== Homo sapiens Protein FAM110A (FAM110A) [Q9BQ89] ==

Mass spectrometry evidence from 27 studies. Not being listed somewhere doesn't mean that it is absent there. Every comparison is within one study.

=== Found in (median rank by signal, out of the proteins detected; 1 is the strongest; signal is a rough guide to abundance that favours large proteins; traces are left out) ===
- head and neck squamous cell carcinoma tumor | rank 4200 of 9200 (1 study)
- induced neurons | rank 4700 of 8100 (2 studies, 3300 to 6200)
- embryoid bodies | rank 5100 of 8900 (1 study)
- BT-20 cells | rank 5600 of 8100 (1 study)
- KCNR cells | rank 6100 of 8700 (1 study)
- MDA-MB-468 cells | rank 7000 of 11000 (1 study)
- HCT116 cells | rank 7000 of 11000 (1 study)

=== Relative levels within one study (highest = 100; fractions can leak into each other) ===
- upper aerodigestive tract cancer cell lines 100, esophagus cancer cell lines 67, prostate cancer cell lines 51, haematopoietic and lymphoid cancer cell lines 47, down to biliary tract cancer cell lines 20
- HCC38 cells 100, T47D cells 75, BT-20 cells 73, MCF7 cells 66, down to CAL-51 cells 45

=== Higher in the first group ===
- embryoid bodies differentiated from human HS980 embryonic stem cells vs human HS980 embryonic stem cells | embryoid body differentiation vs undifferentiated stem cells | 2.6× (n=3)
- human hiPSC-derived Ngn2-induced neurons vs human hiPSCs | Ngn2-induced neurons (18 days) vs hiPSCs | 4.4× (n=2)
- H9 human embryonic stem cells differentiating into induced neurons by NGN2 induction | day 1 vs day 0 of neuronal differentiation | 1.5× (n=2)
- H9 human embryonic stem cells differentiating into induced neurons by NGN2 induction | day 2 vs day 0 of neuronal differentiation | 2.3× (n=2)
- H9 human embryonic stem cells differentiating into induced neurons by NGN2 induction | day 4 vs day 0 of neuronal differentiation | 3.7× (n=2)
- H9 human embryonic stem cells differentiating into induced neurons by NGN2 induction | day 6 vs day 0 of neuronal differentiation | 5.3× (n=2); this study has 3 more such comparisons
- human induced pluripotent stem cells differentiated into keratinocytes in culture | day 17 of differentiation vs day 0 | 1.8× (n=5)
- human KOLF2.1J iPSCs differentiated into neurons in culture | day 3 of neuronal differentiation vs undifferentiated iPSCs | 7.2× (n=5)
- human KOLF2.1J iPSCs differentiated into neurons in culture | day 7 of neuronal differentiation vs undifferentiated iPSCs | 4.7× (n=5)
- human KOLF2.1J iPSCs differentiated into neurons in culture | day 10 of neuronal differentiation vs undifferentiated iPSCs | 1.7× (n=5)
- human KOLF2.1J iPSCs differentiated into neurons in culture | day 14 of neuronal differentiation vs undifferentiated iPSCs | 2.7× (n=5)
- human NGN3-inducible iPSC-derived neurons (NGN3m line) differentiated in culture | day 3 vs day 0 of doxycycline-induced NGN3 differentiation | quantified only in Day 3 (n=3)
- human JMSU1 bladder cancer cells | erdafitinib-resistant vs parental | 1.9× (n=3)
- human PaTu-8902 pancreatic cancer cells | 5 uM brequinar (7 days) vs DMSO | 1.4× (n=3)

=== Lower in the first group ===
- human A375 melanoma cells | vemurafenib (24 h) vs untreated | quantified only in untreated (n=3)
- human HMC3 microglial cells | narciclasine (24 h) vs DMSO | quantified only in DMSO control (n=3)
- human LNCaP cells | compound T (48 h) vs DMSO | 2.1× (n=3)
- human MM.1S multiple myeloma cells | palbociclib (24 h) vs DMSO | 1.8× (n=2)
- human MM.1S multiple myeloma cells | YKL-06-102 (24 h) vs DMSO | 1.8× (n=2)
- human NCI-H660 cells | compound T (48 h) vs DMSO | 1.8× (n=3)
- human PANC-1 pancreatic cancer cells | PRLX-93936 (500 nM, 10 h) vs DMSO | 2.1× (n=3)
- human SH-SY5Y neuroblastoma cells | differentiation for 10 days vs undifferentiated, wild type | quantified only in WT undifferentiated (n=3)

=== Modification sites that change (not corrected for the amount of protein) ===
- S187 phosphorylation (Q9BQ89): human MIA PaCa-2 pancreatic cancer cells | MRTX1257 (24 h) vs DMSO | 1.5× lower (n=4)
- S187 phosphorylation (Q9BQ89): human pluripotent stem cells differentiating into cerebral organoids | 4 days vs 0 min of differentiation | 4.4× higher (n=4)
- S187 phosphorylation (Q9BQ89): human pluripotent stem cells differentiating into cerebral organoids | 8 days vs 0 min of differentiation | 6.5× higher (n=4)
- S189 phosphorylation (Q9BQ89): human MIA PaCa-2 pancreatic cancer cells | MRTX1257 (24 h) vs DMSO | 1.3× lower (n=4)
- S189 phosphorylation (Q9BQ89): human retinal pigment epithelial cells | USP7 inhibitor (2 h) vs untreated | 1.4× lower (n=3)
- S189 phosphorylation (Q9BQ89): human retinal pigment epithelial cells | USP7 inhibitor (4 h) vs untreated | 1.5× lower (n=2)
- S189 phosphorylation (Q9BQ89): human retinal pigment epithelial cells | okadaic acid vs untreated | 4.1× lower (n=3)
- S189 phosphorylation (Q9BQ89): human pluripotent stem cells differentiating into cerebral organoids | 4 days vs 0 min of differentiation | 3.3× higher (n=4)
- S189 phosphorylation (Q9BQ89): human pluripotent stem cells differentiating into cerebral organoids | 8 days vs 0 min of differentiation | 5.6× higher (n=4)
- S189 and/or S192 phosphorylation (Q9BQ89): human iPSC-derived alveolar epithelial type 2 cells carrying doxycycline-inducible KRAS G12D | doxycycline-induced KRAS G12D vs vehicle | 1.4× lower (n=4)
- S252 phosphorylation (Q9BQ89): human HaCaT cells | 10% serum (10 min) vs untreated | 41× lower (n=4)
- S252 phosphorylation (Q9BQ89): human pancreatic ductal adenocarcinoma cells | copanlisib (24 h) vs vehicle control (24 h) | 1.8× lower (n=3)
- S7 phosphorylation (Q9BQ89): human HCT116 cells | Salmonella infection (2 h) vs uninfected | 2.1× lower (n=3)
- S7 phosphorylation (Q9BQ89): human HCT116 cells | Salmonella infection for 2 h vs 30 min | 2.1× lower (n=3)
- S78 phosphorylation (Q9BQ89): human HaCaT cells | 10% serum (10 min) vs untreated | 2.1× lower (n=4)
- S78 phosphorylation (Q9BQ89): human JMSU1 bladder cancer cells | erdafitinib-resistant vs parental | 3.6× higher (n=3)
- S78 phosphorylation (Q9BQ89): human pluripotent stem cells differentiating into cerebral organoids | 8 days vs 0 min of differentiation | 2.1× higher (n=4)